## PPP6C – protein phosphatase 6, catalytic subunit in Equus caballus

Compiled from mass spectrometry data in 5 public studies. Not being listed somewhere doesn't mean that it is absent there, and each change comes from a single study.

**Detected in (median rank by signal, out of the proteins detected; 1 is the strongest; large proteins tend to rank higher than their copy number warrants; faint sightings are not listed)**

* myofibroblasts [no. 1600 of 3200 (1 study)]
* left atrium [no. 2100 of 3100 (3 studies, 1300 to 2900)]
* right atrium [no. 2600 of 3900 (2 studies, 2000 to 3200)]
* superficial digital flexor tendon [no. 3100 of 4600 (1 study)]
* right ventricle [no. 3200 of 4600 (1 study)]